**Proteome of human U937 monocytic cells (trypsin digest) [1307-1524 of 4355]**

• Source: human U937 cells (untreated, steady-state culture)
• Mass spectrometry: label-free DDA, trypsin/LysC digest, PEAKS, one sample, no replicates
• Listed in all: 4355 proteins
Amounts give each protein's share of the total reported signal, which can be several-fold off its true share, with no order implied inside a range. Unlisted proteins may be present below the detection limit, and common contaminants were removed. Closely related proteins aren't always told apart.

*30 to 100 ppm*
AAAS; ABCD3; ABHD10; ADA2; AKAP8; ALDH16A1; ALDH4A1; AQR; ARHGAP15; ARHGEF1; ARL8B; ATP6V1H; ATXN10; BDH1; BID; BMS1; BRAT1; BRIX1; C8orf33; C9orf78; CAPZA2; CD4; CD99L2; CDK6; CHID1; CLCC1; CNOT1; COMT; COPS3.
CPPED1; CPSF1; CPT1A; CUL3; CYC1; CYFIP1; CYP51A1; DDT; DENR; DNAJC9; DNTTIP2; DOCK10; DOCK8; DPP7; DPP9; EBNA1BP2; ECI1; ECI2; EDF1; ERAP1; ERCC2; ERCC6L; ESF1; FECH; FLI1; FLOT1; FOXK1; FUBP3; GAK.
GALK2; GAPVD1; GBF1; GMPR2; GNS; GOT1; GRN; GTF3C3; GTF3C5; GYS1; HBS1L; HEATR3; HK3; HSD17B4; HSPA4L; IDH3G; IL18; ILF3; IRF2BP1; ISOC2; ITGA9; KDM1A; KIF2A; KIF4A; KPNA3; LCP2; LSM4; LSM6; LSM7.
LSM8; LYPLA2; M6PR; MAD2L1; MAGED2; MAP7D3; MARCKSL1; MBD1; MEMO1; MFSD10; MRPL11; MRPL44; MRPL45; MRPS31; MRPS5; NAA35; NBEAL2; NCBP1; NDRG1; NDUFB11; NECTIN1; NEDD8; NELFB; NGLY1; NIBAN1; NIT2; NONO; NOP14; NOSIP.
NUDT5; OGFR; PBDC1; PBK; PDXK; PFDN1; PHF6; PIGK; PIGT; PIN1; PLCG2; PLEKHF2; PNPT1; POLA1; POLR1A; POLR1G; POR; PPP1R9B; PPP4R2; PREP; PRKCD; PSMD10; PSMD4; PSMD8; PUM3; QSOX1; QTRT2; RAB2A; RAB35.
RAB9A; RBBP7; RBM17; RBM22; RBM25; RBM3; RECQL; REL; RIF1; RNASEH2A; RNASEH2B; ROCK2; RPAP3; RPF2; RPRD1B; RRM2; RTF1; SAR1A; SASH3; SATB1; SCAF4; SCAMP1; SCAMP2; SCAMP3; SCD; SCPEP1; SDF4; SEC16A; SEC24D.
SEC63; SELENOH; SERPINB6; SLC25A1; SMARCA4; SNRPE; SNUPN; SPART; SPCS3; SPTAN1; SSNA1; STK4; STT3B; SUCLG2; SWAP70; TAX1BP1; TDRD6; TESC; TIMELESS; TM9SF4; TMEM109; TMEM33; TMX2; TMX3; TNFAIP8; TOR1AIP1; TOR1AIP2; TP53BP1; TP53RK.
UBA3; UBA6; UBL5; UBQLN2; UBTF; UFM1; UPF3B; UTP20; UTRN; VAMP7; VAPB; VRK1; WDR75; WDR82; YTHDF2.